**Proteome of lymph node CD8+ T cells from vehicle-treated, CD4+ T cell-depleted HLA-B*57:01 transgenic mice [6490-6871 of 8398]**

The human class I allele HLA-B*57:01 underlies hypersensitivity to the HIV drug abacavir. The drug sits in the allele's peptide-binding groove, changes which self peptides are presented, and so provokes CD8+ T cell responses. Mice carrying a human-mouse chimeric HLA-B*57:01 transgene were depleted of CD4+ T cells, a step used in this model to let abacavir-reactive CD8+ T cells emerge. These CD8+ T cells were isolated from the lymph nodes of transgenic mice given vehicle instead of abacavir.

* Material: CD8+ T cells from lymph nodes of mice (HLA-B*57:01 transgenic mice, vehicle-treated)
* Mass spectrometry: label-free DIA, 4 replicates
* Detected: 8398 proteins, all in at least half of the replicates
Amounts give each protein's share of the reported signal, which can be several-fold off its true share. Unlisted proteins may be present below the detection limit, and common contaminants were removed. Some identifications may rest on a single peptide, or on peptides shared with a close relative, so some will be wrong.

Urm1: 2.7 ppm; Aagab: 2.7 ppm; Clec16a: 2.7 ppm; Cdca8: 2.7 ppm; Arsa: 2.7 ppm; Bmi1: 2.7 ppm; Hsd17b7: 2.7 ppm; Cinp: 2.7 ppm; Tex2: 2.7 ppm; Dcaf15: 2.7 ppm; Trmt44: 2.7 ppm; Styx: 2.7 ppm; Slc25a14: 2.7 ppm.
Kif13a: 2.7 ppm; Smyd4: 2.7 ppm; Fem1b: 2.7 ppm; Lrp10: 2.7 ppm; Efcab14: 2.6 ppm, found in 3 of 4; Impact: 2.6 ppm; Ces2c: 2.6 ppm; Nckipsd: 2.6 ppm; Map3k11: 2.6 ppm; Gnb1l: 2.6 ppm; Cfap410: 2.6 ppm; Pik3ap1: 2.6 ppm; Chia: 2.6 ppm, found in 3 of 4.
Abhd2: 2.6 ppm; Klrd1: 2.6 ppm; Erf: 2.6 ppm; Piezo1: 2.6 ppm; Prickle3: 2.6 ppm; Ift140: 2.6 ppm; Eri3: 2.6 ppm; Znf18: 2.6 ppm; Acsl3: 2.6 ppm; Camkk2: 2.6 ppm; Dusp10: 2.6 ppm; Bcl11a: 2.6 ppm; Ulk1: 2.6 ppm.
Pdia5: 2.6 ppm; Dhrs11: 2.6 ppm; Mcm10: 2.6 ppm; Polr3g: 2.6 ppm; Notch1: 2.6 ppm; Camsap1: 2.6 ppm; Elac1: 2.6 ppm; Mcub: 2.6 ppm; Tmcc1: 2.6 ppm; Nfia: 2.6 ppm; Ccnt2: 2.6 ppm; Ccnq: 2.6 ppm; Gpank1: 2.6 ppm.
Sh3pxd2a: 2.6 ppm; Chaf1a: 2.6 ppm; Fbxo33: 2.6 ppm; Usp20: 2.6 ppm; Zdhhc5: 2.6 ppm; Rad17: 2.6 ppm; Sos2: 2.6 ppm; Ifnar2: 2.6 ppm; Arv1: 2.6 ppm; Dmac2: 2.6 ppm; Mrps18c: 2.6 ppm; Per1: 2.6 ppm; Dnase1l1: 2.6 ppm.
Abcb1b: 2.6 ppm; Stradb: 2.5 ppm; Gnb4: 2.5 ppm; Als2: 2.5 ppm; Phactr4: 2.5 ppm; Atxn1l: 2.5 ppm; Mettl21A: 2.5 ppm; Phlpp1: 2.5 ppm; Fbxo42: 2.5 ppm; Fchsd1: 2.5 ppm; Bsdc1: 2.5 ppm; Vamp4: 2.5 ppm, found in 2 of 4; Spi1: 2.5 ppm.
Zscan21: 2.5 ppm; Sergef: 2.5 ppm; Entpd4: 2.5 ppm; Nsg2: 2.5 ppm; Ldhd: 2.5 ppm; Hs2st1: 2.5 ppm; Tmbim6: 2.5 ppm; Fahd1: 2.5 ppm; Otud5: 2.5 ppm; Nubp1: 2.5 ppm; Lyrm7: 2.5 ppm; Mgmt: 2.5 ppm; Zcchc2: 2.5 ppm.
Trp53inp1: 2.5 ppm; Stard10: 2.5 ppm; Tpx2: 2.5 ppm; Wdcp: 2.5 ppm; Brwd3: 2.5 ppm; Kdm5b: 2.5 ppm; Gins3: 2.5 ppm; Slc39a7: 2.5 ppm; B3gat3: 2.5 ppm; Zmat3: 2.5 ppm; Kif20b: 2.5 ppm; Atp1a4: 2.5 ppm; Wwp2: 2.5 ppm.
Axl: 2.5 ppm; Slamf6: 2.5 ppm; Rnf121: 2.5 ppm; Pmm1: 2.5 ppm; Rp2: 2.5 ppm; Armh3: 2.5 ppm; Tmco6: 2.5 ppm; Sap30l: 2.5 ppm; Tbc1d31: 2.5 ppm; Nadsyn1: 2.5 ppm; Mapkbp1: 2.5 ppm; Mtrr: 2.5 ppm; Rnf141: 2.5 ppm.
Zc3hav1l: 2.5 ppm; Znf276: 2.5 ppm; Cenps: 2.5 ppm; Cep19: 2.5 ppm; Rufy3: 2.5 ppm; Fastkd3: 2.5 ppm; Gabarap: 2.5 ppm; Khk: 2.5 ppm; Specc1l: 2.5 ppm; Ppp2r3c: 2.5 ppm; Rnf138: 2.5 ppm; Bcl9: 2.5 ppm; Klhl22: 2.5 ppm.
L3mbtl2: 2.5 ppm; Abhd13: 2.5 ppm; Slx4ip: 2.5 ppm; Znf428: 2.5 ppm; Slc25a44: 2.5 ppm; Chchd5: 2.5 ppm; Slc27a3: 2.5 ppm, found in 3 of 4; Max: 2.5 ppm; Rnf111: 2.5 ppm; Zc3h10: 2.5 ppm; Poglut2: 2.5 ppm; Rufy2: 2.5 ppm; Cyb561a3: 2.5 ppm.
Slc39a10: 2.4 ppm; Tprn: 2.4 ppm; Plg: 2.4 ppm; Wfs1: 2.4 ppm; Daglb: 2.4 ppm; Spdl1: 2.4 ppm; Dgkq: 2.4 ppm; Flcn: 2.4 ppm; Cnnm3: 2.4 ppm; Snx25: 2.4 ppm; Kat2b: 2.4 ppm; Tmem120a: 2.4 ppm; Tasor2: 2.4 ppm.
Pnkd: 2.4 ppm; Eif1b: 2.4 ppm; Klra1: 2.4 ppm; Cd36: 2.4 ppm; Tmem176b: 2.4 ppm, found in 3 of 4; Mob3b: 2.4 ppm; Ces1d: 2.4 ppm; Castor1: 2.4 ppm; Zfp36: 2.4 ppm; Wdr13: 2.4 ppm; Pclo: 2.4 ppm; Wdr53: 2.4 ppm; Baz2b: 2.4 ppm.
Tnfrsf4: 2.4 ppm; Kif3b: 2.4 ppm; Wasl: 2.4 ppm; Bltp1: 2.4 ppm; Gzmc: 2.4 ppm; Slc2a8: 2.4 ppm; Atxn7l3: 2.4 ppm; Epb41l3: 2.4 ppm; Phf12: 2.4 ppm; Aqp1: 2.4 ppm, found in 3 of 4; Myo6: 2.4 ppm; Arhgap28: 2.4 ppm, found in 2 of 4; Jaml: 2.4 ppm.
Vcpkmt: 2.4 ppm; Rccd1: 2.4 ppm; Tmem165: 2.4 ppm; Serhl: 2.4 ppm; Cd96: 2.4 ppm; Slc35f6: 2.4 ppm; Wdr47: 2.4 ppm; Jmjd8: 2.4 ppm; Ss18l2: 2.4 ppm; Mpnd: 2.4 ppm; Slc2a1: 2.3 ppm; Fhip2b: 2.3 ppm; Med4: 2.3 ppm.
Mtmr14: 2.3 ppm; Usp32: 2.3 ppm; Fam20b: 2.3 ppm; Tsr3: 2.3 ppm; Mier3: 2.3 ppm; Cnnm4: 2.3 ppm; Rlig1: 2.3 ppm; Ufc1: 2.3 ppm, found in 3 of 4; Maml1: 2.3 ppm; Phyh: 2.3 ppm; Gzma: 2.3 ppm; Grpel2: 2.3 ppm; Mindy3: 2.3 ppm.
Abcb6: 2.3 ppm; Tjap1: 2.3 ppm; Gpm6b: 2.3 ppm; Fbxo9: 2.3 ppm; Ig kappa chain V-V region HP 91A3 (P01648): 2.3 ppm, found in 3 of 4; Cyth2: 2.3 ppm; Tst: 2.3 ppm; Casp9: 2.3 ppm; Ccdc61: 2.3 ppm; Micu2: 2.3 ppm; Dnph1: 2.3 ppm; Apex2: 2.3 ppm; Vill: 2.3 ppm.
Thbs1: 2.3 ppm; Protein C3orf33 homolog (Q8BN57): 2.3 ppm; Csnk1g2: 2.3 ppm; Atp8b2: 2.3 ppm; Cd209d: 2.3 ppm; Mast4: 2.3 ppm; Csnk1g1: 2.3 ppm; Uxs1: 2.3 ppm; Gzmb: 2.3 ppm; F2rl1: 2.3 ppm, found in 3 of 4; Snx29: 2.3 ppm; Gpn3: 2.3 ppm; Helq: 2.3 ppm.
Lcor: 2.3 ppm; Ncald: 2.3 ppm; Naaa: 2.3 ppm; Pusl1: 2.3 ppm; Apba3: 2.3 ppm; Tesc: 2.3 ppm; Dtx3: 2.3 ppm; Rida: 2.3 ppm; Jmy: 2.3 ppm; Uncharacterized protein C2orf42 homolog (Q8R3C1): 2.3 ppm; Slc43a2: 2.3 ppm, found in 2 of 4; Aig1: 2.3 ppm; Gfi1: 2.3 ppm.
Mttp: 2.3 ppm; Mpc1: 2.3 ppm; Apoa4: 2.3 ppm; Eef1a2: 2.3 ppm; Cdca7: 2.2 ppm; Tdp2: 2.2 ppm; Dhdds: 2.2 ppm; Irs2: 2.2 ppm; N4bp3: 2.2 ppm; Znf672: 2.2 ppm; RO60: 2.2 ppm; Pak4: 2.2 ppm; Mrpl52: 2.2 ppm.
Snrnp48: 2.2 ppm; Abhd17a: 2.2 ppm; Sh2b1: 2.2 ppm; Dnajb9: 2.2 ppm; Aar2: 2.2 ppm; Fam193b: 2.2 ppm; Lima1: 2.2 ppm; Talpid3: 2.2 ppm; Creld1: 2.2 ppm; Naf1: 2.2 ppm; Ric1: 2.2 ppm; Rab20: 2.2 ppm; Icmt: 2.2 ppm.
Rnf146: 2.2 ppm; Rsl24d1: 2.2 ppm; Foxo4: 2.2 ppm; Plxnd1: 2.2 ppm; Ifi204: 2.2 ppm; Elane: 2.2 ppm, found in 3 of 4; Miip: 2.2 ppm; D3Ertd751e: 2.2 ppm, found in 3 of 4; L3mbtl3: 2.2 ppm; Chrac1: 2.2 ppm; Lgmn: 2.2 ppm; Rab11fip4: 2.2 ppm; Bcl7a: 2.2 ppm.
Igsf8: 2.2 ppm; Ccdc77: 2.2 ppm; Gtdc1: 2.2 ppm; Zfp82: 2.2 ppm; Tmem131l: 2.2 ppm; Zmat1: 2.2 ppm; Mettl15: 2.2 ppm; Slf2: 2.2 ppm; Pgpep1: 2.2 ppm; Ptpn4: 2.2 ppm; Zmym5: 2.2 ppm; Txnrd3: 2.2 ppm; Ppfia3: 2.2 ppm.
Nudcd2: 2.2 ppm; Dipk2a: 2.2 ppm; Mettl18: 2.2 ppm; Det1: 2.2 ppm; Ap5z1: 2.2 ppm; Mnt: 2.2 ppm; Afdn: 2.2 ppm; Pik3ca: 2.2 ppm; Mapre3: 2.2 ppm; Cmtr2: 2.2 ppm; Enpp1: 2.2 ppm; Bcl7c: 2.2 ppm; Calml4: 2.1 ppm, found in 2 of 4.
Myom3: 2.1 ppm; Dlg3: 2.1 ppm; Cps1: 2.1 ppm; Rnf26: 2.1 ppm; Rps27: 2.1 ppm; Mllt10: 2.1 ppm; Golga1: 2.1 ppm; Sdcbp: 2.1 ppm; Zrsr2: 2.1 ppm; Cxxc5: 2.1 ppm; Ppp6r2: 2.1 ppm; Eef2kmt: 2.1 ppm; Gpr89: 2.1 ppm.
Pign: 2.1 ppm; Slc35a1: 2.1 ppm; Cdadc1: 2.1 ppm; Bst1: 2.1 ppm; Chrne: 2.1 ppm; UPF0547 protein C16orf87 homolog (Q9CR55): 2.1 ppm; Lfng: 2.1 ppm; Fbxl14: 2.1 ppm; Mid1: 2.1 ppm; Tmem134: 2.1 ppm; Naif1: 2.1 ppm; Pdf: 2.1 ppm; Tfe3: 2.1 ppm.
Ugt1a7: 2.1 ppm; Snrnp25: 2.1 ppm; Trip10: 2.1 ppm; Mbnl3: 2.1 ppm; Kntc1: 2.1 ppm; Top3a: 2.1 ppm; Rhbdd3: 2.1 ppm; Nsd2: 2.1 ppm; Glce: 2.1 ppm; Eaf1: 2.1 ppm; Arhgap11a: 2.1 ppm; Phf20: 2.1 ppm; Gmcl1: 2.1 ppm.
Dock1: 2.1 ppm; Aopep: 2.1 ppm; Mindy2: 2.1 ppm; Fbn1: 2.1 ppm; Smim14: 2.1 ppm; Rsad1: 2.1 ppm; Tdrd7: 2.1 ppm; Cdk5rap1: 2.1 ppm; Ccdc97: 2.1 ppm; Me1: 2.1 ppm, found in 3 of 4; Trdmt1: 2.1 ppm; B3galnt2: 2.1 ppm; Cd274: 2.1 ppm.
Rnf149: 2.1 ppm; Gab3: 2.1 ppm; Pcgf1: 2.1 ppm; Dhrs13: 2.1 ppm; Faap20: 2.1 ppm; Abca1: 2.1 ppm; Fcf1: 2.1 ppm; UPF0415 protein C7orf25 homolog (Q91WD4): 2.1 ppm; Nostrin: 2.1 ppm; Cd69: 2.1 ppm; Fhl2: 2 ppm; Atxn7: 2 ppm; Plxnb2: 2 ppm.
Sla: 2 ppm; Ubxn8: 2 ppm; Rexo1: 2 ppm; Cp: 2 ppm; Hipk1: 2 ppm.